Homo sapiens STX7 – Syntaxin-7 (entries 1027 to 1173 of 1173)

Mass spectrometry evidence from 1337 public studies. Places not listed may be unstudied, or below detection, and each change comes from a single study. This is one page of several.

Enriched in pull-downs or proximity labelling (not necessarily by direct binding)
- TMEM192-HA Lyso-IP of wild type cells vs cells without HA tag — anti-HA Lyso-IP from human ARPE19 cells — 2.2× (n=4)
- 6psHA pull-down vs biotin alone — pull-downs with NeutrAvidin beads from lysates of human bone marrow stromal cells — quantified only in 6psHA (n=5)
- APEX-KCNK3 pull-down vs YFP or empty-vector control — streptavidin pull-downs of biotinylated proteins from human cells expressing APEX constructs — quantified only in APEX-KCNK3 (n=3)
- V5-MOSPD2 pull-down vs untagged control pull-down — anti-V5 nanobody pull-downs from Toxoplasma gondii ME49-infected human foreskin fibroblasts — quantified only in V5-MOSPD2 bait (n=2)
- CD47 pull-down vs control vector — anti-HA pull-downs from human glioblastoma cells — quantified only in CD47 full length (n=3)
- Kir2.1 wild-type BioID vs transmembrane control BioID — BirA*-FLAG bait BioID streptavidin pull-downs from human Flp-In T-REx 293 cells — 4.2× (n=3)
- Kir2.1 Δ314-315 mutant BioID vs transmembrane control BioID — BirA*-FLAG bait BioID streptavidin pull-downs from human Flp-In T-REx 293 cells — 4.7× (n=3)
- GFP-METTL9 pull-down vs GFP alone — GFP-Trap pull-downs from human HEK-293 T-REx Flp-In cells — 5.2× (n=3)
- wild-type iRhom2-3xHA pull-down vs GFP control — anti-HA immunoprecipitates from human HEK293 cells stably expressing GFP or HA-tagged mouse iRhom2 — quantified only in wild-type iRhom2 (n=3)
- APEX2-CFTR WT pull-down vs non-transfected cells — streptavidin pull-downs of biotinylated proteins from human HEK293 cells — quantified only in APEX2-CFTR WT (n=3)
- DOR-APEX2 pull-down vs cytoplasmic GFP-APEX2 pull-down, both with non-targeting siRNA — streptavidin pull-downs of APEX2-biotinylated proteins from human HEK293 Flp-In cells — 3.1× (n=3)
- Drp1 nanotrap D7 pull-down vs GFP-Trap control — anti-Drp1 nanotrap and GFP-Trap pull-downs from soluble lysates of human HEK293 cells — 2.3× (n=3)
- LYN-miniTurbo pull-down vs GFP-miniTurbo, both DMSO — streptavidin pull-downs of miniTurbo proximity labelling in human Flp-In T-REx 293 cells — 3.5× (n=3)
- EGFP-MAST1 truncation mast27 pull-down vs EGFP alone — GFP-Trap pull-downs from human HEK293 cells overexpressing EGFP-tagged constructs — 47× (n=3)
- EGFP-MAST1 truncation mast116 pull-down vs EGFP alone — GFP-Trap pull-downs from human HEK293 cells overexpressing EGFP-tagged constructs — 41× (n=3)
- EGFP-MAST1 truncation mast168 pull-down vs EGFP alone — GFP-Trap pull-downs from human HEK293 cells overexpressing EGFP-tagged constructs — 40× (n=3)
- TurboID-TMEM192 vs cytosolic TurboID-NES, both after starvation and replenishment — streptavidin pull-downs of biotinylated proteins from human Flp-In T-REx 293 cells expressing TurboID fusions — quantified only in TMEM192 replenished (n=3)
- TMEM192-3xHA vs TMEM192-2xFLAG IP, in TECPR2 mutant cells — lysosome immunoprecipitations from human 293T cells expressing tagged TMEM192 — 4.8× (n=4)
- ZDHHC20(Y181G) vs wild-type ZDHHC20, both labelled with 18-Bz probe — probe-labelled, click-enriched proteins from human HEK293T cells overexpressing ZDHHC20 — quantified only in Y181G mutant (n=4)
- YnPal probe vs palmitic acid control — NeutrAvidin pull-downs of clicked lipid-probe-labelled proteins from human HEK293T cells — quantified only in YnPal wild type (n=2)
- alk-16 labelling vs DMSO, both hydroxylamine eluted — click chemistry streptavidin pull-downs (hydroxylamine eluted) from human HEK293T cells — quantified only in alk-16 (n=3)
- endosome APEX2 (2xFYVE) vs cytosolic APEX2 (NES) — streptavidin pull-downs of APEX2-biotinylated proteins from human HEK293T cells — 2.7× (n=3)
- lysosomal APEX2 (LAMP1) vs cytosolic APEX2 (NES) — streptavidin pull-downs of APEX2-biotinylated proteins from human HEK293T cells — 9.6× (n=3)
- late endosome/lysosome APEX2 (LAMTOR1) vs cytosolic APEX2 (NES) — streptavidin pull-downs of APEX2-biotinylated proteins from human HEK293T cells — 7.7× (n=3)
- APEX-p62 pull-down vs APEX alone — APEX proximity-labelling pull-downs from human HEK293T cells — 2.3× (n=5)
- probe-labelled vs no-probe control, in normal tumor-adjacent tissue — normal tumor-adjacent lung tissue of non-small cell lung cancer patients — 2.2× (n=10)
- GFP-TSPN6 pull-down vs GFP alone — anti-GFP pull-downs from human MCF-7 cells overexpressing GFP-tagged proteins vs anti-GFP pull-downs from human MCF-7 cells overexpressing GFP — quantified only in GFP-TSPN6 (n=4)
- Flag-UBL3 pull-down vs Flag-UBL3 C113/114A mutant pull-down — anti-FLAG pull-downs from human MDA-MB-231 cells — quantified only in Flag-UBL3 (n=3)
- galectin-9 IP vs isotype IgG IP — anti-galectin-9 immunoprecipitates from human monocyte-derived dendritic cells vs anti-IgG isotype control immunoprecipitates from human monocyte-derived dendritic cells — 37× (n=3)
- 673A-Ald probe pull-down vs DMSO no-probe control — streptavidin pull-downs from human cells with doxycycline-induced NRAS Q61R expression after 14 days of senescence induction — 2.5× (n=4)
- ZDHHC15(Y184G) vs wild-type ZDHHC15, both labelled with 20-cPr probe — probe-labelled, click-enriched proteins from human PANC-1 cells overexpressing ZDHHC15 — quantified only in Y184G mutant (n=4)
- ZDHHC20(Y181G) vs wild-type ZDHHC20, both labelled with 18-Bz probe — probe-labelled, click-enriched proteins from human PANC-1 cells overexpressing ZDHHC20 — 6.2× (n=4)
- LAMTOR1-GFP pull-down vs GFP alone, in USP32 wild-type cells — GFP-Trap pull-downs from transfected human RPE-1 cells — 6× (n=3)
- FRS2-APEX2 pull-down vs FRS2-mNeonGreen no-APEX control, in serum-free medium — streptavidin pull-downs of biotin-phenol-labeled proteins from human UW228 medulloblastoma cells expressing FRS2 fusions — quantified only in APEX2 serum-free (n=3)

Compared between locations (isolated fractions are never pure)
- embryonal carcinoma cells vs foreskin fibroblasts — Homo sapiens — 3.2× lower (n=3)
- late vs early endosomes, infected without amphotericin B — Homo sapiens A549 cells — 2.4× higher (n=3)
- density fraction 8 vs fraction 1 — extracellular vesicles isolated by density gradient from postmortem brain tissue of individuals with Alzheimer's disease — 3.7× lower (n=5)
- immune-enriched vs tumor-enriched cellular neighborhood — archival FFPE triple-negative breast cancer tissue, laser-microdissected cellular neighborhoods — 2.1× higher (n=4)
- membrane/organelle fraction vs cytosol, resting cells — Homo sapiens CD4+ T cells — 4.2× higher (n=3)
- CD8+ T cells vs B cells — Homo sapiens — 20× lower (n=4)
- cortical plate vs ventricular zone — microdissected layers of human developing neocortex — 2.6× higher (n=4, technical repeats)
- nucleus vs cytoplasm in mock-infected cells — Homo sapiens cultured cells — 25× lower (n=4)
- embryonic stem cells vs foreskin fibroblasts — Homo sapiens — 1.9× lower (n=3)
- fibroblasts vs embryonic stem cells — Homo sapiens — 2× higher (n=3)
- fibroblastic foci vs IPF alveoli — laser-capture microdissected formalin-fixed lung tissue from humans — 1.7× lower (n=12)
- fibroblasts vs iPSCs — Homo sapiens — 2.1× higher (n=3)
- foreskin fibroblasts vs H9 embryonic stem cells — Homo sapiens — 1.8× higher (n=3)
- foreskin fibroblasts vs HS980 embryonic stem cells — Homo sapiens — 1.4× higher (n=3)
- nuclear vs cytoplasmic fraction, mock-infected — Homo sapiens foreskin fibroblasts — 2.1× lower (n=3)
- red HAVOC partition vs bulk section — FFPE IDH-wild-type glioblastoma tissue sections — 1.9× lower (n=3)
- yellow vs red HAVOC partition — FFPE IDH-wild-type glioblastoma tissue sections — 1.5× higher (n=3)
- HBMEC/ciB vs hCMEC/D3 plasma membrane — Homo sapiens plasma membrane — 1.9× lower (n=3)
- nuclear fraction vs cytoplasmic fraction — Homo sapiens HEK293F cells — 2.5× lower (n=4)
- microsomes vs cell lysate — human HEK293T cells expressing cleavable epitope-tagged REEP5 — 2× higher (n=3)
- microsomes vs cell lysate — human HEK293T cells expressing cleavable epitope-tagged SEC61b — 2.8× higher (n=3)
- HT-29 cells vs iPSCs — Homo sapiens — 1.6× higher (n=3)
- Huh-7 Lunet hepatoma cells vs HEK293 cells — Homo sapiens — 2.2× higher (n=4)
- HUVECs vs iPSCs — Homo sapiens — 2.8× higher (n=3)
- hiPS cells vs HEK293 cells, both carrying inducible KRAB-dCas9 — Homo sapiens — 2× lower (n=3)
- 100,000 g pellet vs 10,000 g pellet — extracellular vesicles from conditioned medium of human Jurkat cells — 2× higher (n=3)
- KURAMOCHI vs OVSAHO cells — Homo sapiens — 4.1× higher (n=6)
- KURAMOCHI vs NIHOVCAR3 cells — Homo sapiens — 2.1× higher (n=6)
- low-density vs normal-density neutrophils, both from G-CSF-treated donors — Homo sapiens — 2.1× lower (n=6)
- MCF-7 vs HEK293 cells — Homo sapiens — 2.8× lower (n=3)
- MoVes vs small EVs — extracellular vesicles from human MDA-MB-231 breast cancer cells — 4.1× lower (n=3)
- monocytes vs CD8+ T cells — Homo sapiens — 7.5× higher (n=4)
- hSYN1::dTomato+ neurons vs SOX2::EGFP+ progenitors at day 40 — Homo sapiens — 2.3× higher (n=3)
- hSYN1::dTomato+ neurons vs SOX2::EGFP+ progenitors at day 60 — Homo sapiens — 2.2× higher (n=3)
- hSYN1::dTomato+ neurons vs SOX2::EGFP+ progenitors at day 90 — Homo sapiens — 2.3× higher (n=3)
- hSYN1::dTomato+ neurons vs SOX2::EGFP+ progenitors at day 120 — Homo sapiens — 2.2× higher (n=3)
- stroma vs tumor epithelium — Homo sapiens — 2.1× higher (n=15)
- RKO cells vs iPSCs — Homo sapiens — 1.8× lower (n=3)
- SCC-25 cells vs HSC-6 cells — Homo sapiens — 2.6× higher (n=3)
- skull vs pelvis — Homo sapiens — 1.6× higher (n=15)
- extracellular vesicles vs whole cell lysate — Homo sapiens trophectoderm stem cells — 1.6× higher (n=6)
- purified myelin vs white matter homogenate — Homo sapiens white matter — 2.1× higher (n=2)

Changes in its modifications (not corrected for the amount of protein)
- K24 acetylation (O15400): MS-275 (3 µM, 24 h) vs untreated — human HAP1 cells — 1.3× higher (n=3)
- K24 ubiquitination (diGly remnant on lysine) (O15400): CCNF knockout vs wild type — human SH-SY5Y cells — 1.7× higher (n=4)
- K68 acetylation (O15400): MS-275 (3 µM, 24 h) vs untreated — human HAP1 cells — 1.5× higher (n=3)
- S126 phosphorylation (O15400): CT45 siRNA vs control siRNA, carboplatin — human 59M ovarian cancer cells — 1.7× higher (n=4)
- S126 phosphorylation (O15400): HBSS starvation (1 h) vs fed DMEM — human A549 cells — 1.6× lower (n=6)
- S126 phosphorylation (O15400): 30 min anti-IgM stimulation vs unstimulated, both with DMSO solvent — human BL-2 Burkitt lymphoma cells — 1.7× higher (n=2)
- S126 phosphorylation (O15400): Salmonella infection (30 min) vs uninfected — human HCT116 cells — 4.3× higher (n=3)
- S126 phosphorylation (O15400): Salmonella infection (2 h) vs uninfected — human HCT116 cells — 2.8× higher (n=3)
- S126 phosphorylation (O15400): Salmonella infection for 2 h vs 30 min — human HCT116 cells — 1.5× lower (n=3)
- S126 phosphorylation (O15400): 14H SGK inhibitor vs DMSO, both with IGF1 — human HEK293 cells — 6.7× lower (n=3)
- S126 phosphorylation (O15400): cisplatin for 24 h vs untreated, V5-CT45 cells — human OVCAR5 ovarian cancer cells — 3.4× higher (n=4)
- S126 phosphorylation (O15400): 2 µM rosiglitazone vs solvent control — differentiated human SGBS adipocytes at day 12 — 1.9× lower (n=4)
- S126 phosphorylation (O15400): differentiated adipocytes (solvent) vs preadipocytes — differentiated human SGBS adipocytes at day 12 vs human SGBS preadipocytes — 2.7× higher (n=4)
- S126 phosphorylation (O15400): SCF (8 min) vs untreated — human skin-derived mast cells cultured from skin — 9.3× higher (n=3)
- S126 phosphorylation (O15400): SCF (30 min) vs untreated — human skin-derived mast cells cultured from skin — 14× higher (n=3)
- S126 phosphorylation (O15400): SCF (8 min) vs untreated — human skin-derived mast cells cultured from foreskin tissue — 9.3× higher (n=3)
- S126 phosphorylation (O15400): SCF (30 min) vs untreated — human skin-derived mast cells cultured from foreskin tissue — 14× higher (n=3)
- S126 phosphorylation (O15400): 10 µM ALGERNON (72 h) vs untreated — human U251 glioblastoma cells — 1.7× higher (n=4)
- S129 phosphorylation (O15400): 30 min anti-IgM stimulation vs unstimulated, both with DMSO solvent — human BL-2 Burkitt lymphoma cells — 1.3× higher (n=2)
- S129 phosphorylation (O15400): CRP-XL (10 µg/ml, 5 min) vs resting — washed blood platelets from healthy adult volunteers — 2.8× higher (n=5)
- S129 phosphorylation (O15400): 10% serum (10 min) vs untreated — human BT-474 cells — 4× lower (n=4)
- S129 phosphorylation (O15400): Salmonella infection (30 min) vs uninfected — human HCT116 cells — 3.2× higher (n=3)
- S129 phosphorylation (O15400): Salmonella infection for 2 h vs 30 min — human HCT116 cells — 1.8× lower (n=3)
- S129 phosphorylation (O15400): 14H SGK inhibitor vs DMSO, both with IGF1 — human HEK293 cells — 4.3× lower (n=3)
- S129 phosphorylation (O15400): cisplatin for 24 h vs untreated, V5-CT45 cells — human OVCAR5 ovarian cancer cells — 1.9× higher (n=4)
- S129 phosphorylation (O15400): vvDD-IL2 vaccinia virus infection vs mock — human PANC-1 pancreatic carcinoma cells — 1.6× higher (n=4)
- S129 phosphorylation (O15400): copanlisib (24 h) vs vehicle control (24 h) — human pancreatic ductal adenocarcinoma cells — 2.4× lower (n=3)
- S129 phosphorylation (O15400): copanlisib plus subasumstat (24 h) vs vehicle control (24 h) — human pancreatic ductal adenocarcinoma cells — 2.6× lower (n=3)
- S129 phosphorylation (O15400): USP7 inhibitor (2 h) vs untreated — human retinal pigment epithelial cells — 1.4× lower (n=3)
- S129 phosphorylation (O15400): USP7 inhibitor (4 h) vs untreated — human retinal pigment epithelial cells — 1.5× lower (n=2)
- S129 phosphorylation (O15400): DYRK1B-SFB overexpression (doxycycline, 36 h) vs DYRK1B control line — human RPE1 epithelial cells — 1.6× higher (n=2)
- S129 phosphorylation (O15400): DYRK1A(WT)-SFB overexpression vs parental — human RPE-1 retinal pigment epithelial cells — 2× higher (n=4)
- S129 phosphorylation (O15400): kinase-dead DYRK1A(K188R)-SFB vs wild-type DYRK1A-SFB overexpression — human RPE-1 retinal pigment epithelial cells — 1.6× lower (n=4)
- S129 phosphorylation (O15400): 2 µM rosiglitazone vs solvent control — differentiated human SGBS adipocytes at day 12 — 1.8× lower (n=4)
- S129 phosphorylation (O15400): differentiated adipocytes (solvent) vs preadipocytes — differentiated human SGBS adipocytes at day 12 vs human SGBS preadipocytes — 1.8× higher (n=4)
- S129 phosphorylation (O15400): SCF (8 min) vs untreated — human skin-derived mast cells cultured from skin — 5.3× higher (n=3)
- S129 phosphorylation (O15400): SCF (30 min) vs untreated — human skin-derived mast cells cultured from skin — 7.8× higher (n=3)
- S129 phosphorylation (O15400): SCF (8 min) vs untreated — human skin-derived mast cells cultured from foreskin tissue — 5.3× higher (n=3)
- S129 phosphorylation (O15400): SCF (30 min) vs untreated — human skin-derived mast cells cultured from foreskin tissue — 7.8× higher (n=3)
- S129 phosphorylation (O15400): LB-100 (4 µM, 12 h) vs untreated — human SW-480 colorectal adenocarcinoma cells — 1.5× higher (n=4)
- S129 phosphorylation (O15400): 10 µM ALGERNON (72 h) vs untreated — human U251 glioblastoma cells — 1.7× higher (n=4)
- S131 phosphorylation (O15400): 14H SGK inhibitor vs DMSO, both with IGF1 — human HEK293 cells — 4.4× lower (n=3)
- S131 phosphorylation (O15400): monkeypox virus infection (12 h) vs mock — human foreskin fibroblast HFF-1 cells — 2.7× lower (n=5)
- S131 phosphorylation (O15400): MRTX1257 (24 h) vs DMSO — human MIA PaCa-2 pancreatic cancer cells — 1.4× higher (n=4)
- S131 phosphorylation (O15400): vvDD-IL2 vaccinia virus infection vs mock — human PANC-1 pancreatic carcinoma cells — 2.2× higher (n=4)
- S131 phosphorylation (O15400): copanlisib (24 h) vs vehicle control (24 h) — human pancreatic ductal adenocarcinoma cells — 2.2× lower (n=3)
- S131 phosphorylation (O15400): copanlisib plus subasumstat (24 h) vs vehicle control (24 h) — human pancreatic ductal adenocarcinoma cells — 2.1× lower (n=3)
- S131 phosphorylation (O15400): SCF (8 min) vs untreated — human skin-derived mast cells cultured from skin — 2.9× higher (n=3)
- S131 phosphorylation (O15400): SCF (30 min) vs untreated — human skin-derived mast cells cultured from skin — 3.8× higher (n=3)
- S131 phosphorylation (O15400): SCF (8 min) vs untreated — human skin-derived mast cells cultured from foreskin tissue — 2.9× higher (n=3)
- S131 phosphorylation (O15400): SCF (30 min) vs untreated — human skin-derived mast cells cultured from foreskin tissue — 3.8× higher (n=3)
- S131 phosphorylation (O15400): TNF (3 h) vs DMSO vehicle — human U937 cells (control clones) — 2.4× higher (n=7)
- S131 and/or S137 phosphorylation (O15400): 2 µM rosiglitazone vs solvent control — differentiated human SGBS adipocytes at day 12 — 1.9× lower (n=4)
- S131 and/or S137 phosphorylation (O15400): differentiated adipocytes (solvent) vs preadipocytes — differentiated human SGBS adipocytes at day 12 vs human SGBS preadipocytes — 2.7× higher (n=4)
- S136 phosphorylation (O15400): vvDD-IL2 vaccinia virus infection vs mock — human PANC-1 pancreatic carcinoma cells — 1.4× higher (n=4)
- S147 phosphorylation (O15400): CRP-XL (10 µg/ml, 5 min) vs resting — washed blood platelets from healthy adult volunteers — 2× higher (n=5)
- S2 phosphorylation (O15400): cisplatin for 24 h vs untreated, V5-CT45 cells — human OVCAR5 ovarian cancer cells — quantified only in CT45 untreated (n=4)
- S205 phosphorylation (O15400): CRP-XL (10 µg/ml, 5 min) vs resting — washed blood platelets from healthy adult volunteers — 1.4× lower (n=5)
- S205 phosphorylation (O15400): USP7 inhibitor (4 h) vs untreated — human retinal pigment epithelial cells — 1.4× lower (n=2)
- S205 phosphorylation (O15400): additional 10% serum (10 min) vs untreated — human SU-DHL-4 cells — 14× higher (n=4)
- S205 phosphorylation (O15400): 10 µM L41 (72 h) vs untreated — human U251 glioblastoma cells — 3.1× higher (n=4)
- S45 phosphorylation (O15400): DYRK1B-SFB overexpression (doxycycline, 36 h) vs DYRK1B control line — human RPE1 epithelial cells — 1.5× lower (n=2)
- S45 phosphorylation (O15400): DYRK1A(WT)-SFB overexpression vs parental — human RPE-1 retinal pigment epithelial cells — 1.4× higher (n=4)
- S45 phosphorylation (O15400): kinase-dead DYRK1A(K188R)-SFB vs wild-type DYRK1A-SFB overexpression — human RPE-1 retinal pigment epithelial cells — 1.7× lower (n=4)
- S75 phosphorylation (O15400): DYRK1A(WT)-SFB overexpression vs parental — human RPE-1 retinal pigment epithelial cells — 1.8× higher (n=4)
- S75 phosphorylation (O15400): kinase-dead DYRK1A(K188R)-SFB vs wild-type DYRK1A-SFB overexpression — human RPE-1 retinal pigment epithelial cells — 1.6× lower (n=4)
- T4 phosphorylation (O15400): 10% serum (10 min) vs untreated — human ML-1 cells — 1.6× higher (n=4)
- T79 phosphorylation (O15400): Salmonella infection (2 h) vs uninfected — human HCT116 cells — 1.6× higher (n=3)
- T79 phosphorylation (O15400): DYRK1A(WT)-SFB overexpression vs parental — human RPE-1 retinal pigment epithelial cells — 1.4× higher (n=4)
- T79 phosphorylation (O15400): kinase-dead DYRK1A(K188R)-SFB vs wild-type DYRK1A-SFB overexpression — human RPE-1 retinal pigment epithelial cells — 1.5× lower (n=4)
- T79 phosphorylation (O15400): 8 days vs 0 min of differentiation — human pluripotent stem cells differentiating into cerebral organoids — 1.5× higher (n=4)